RD19D Probable cysteine protease RD19D, Arabidopsis thaliana [Q8VYS0]

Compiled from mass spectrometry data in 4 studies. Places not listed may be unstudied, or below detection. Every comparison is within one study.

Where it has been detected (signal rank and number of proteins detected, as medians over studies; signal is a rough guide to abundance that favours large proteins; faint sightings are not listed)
- seed — no. 380 of 4600 (2 studies, 310 to 450)
- dry seed — no. 360 of 2800 (1 study)

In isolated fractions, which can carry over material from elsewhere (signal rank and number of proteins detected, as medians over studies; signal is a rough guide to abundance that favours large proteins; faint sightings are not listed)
- seed, monosomes — no. 1100 of 6300 (1 study)
- seed, polysomes — no. 1100 of 5300 (1 study)

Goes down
- seeds of Arabidopsis thaliana Col-0 | 48 h vs 26 h after imbibition | 4.7-fold (n=3)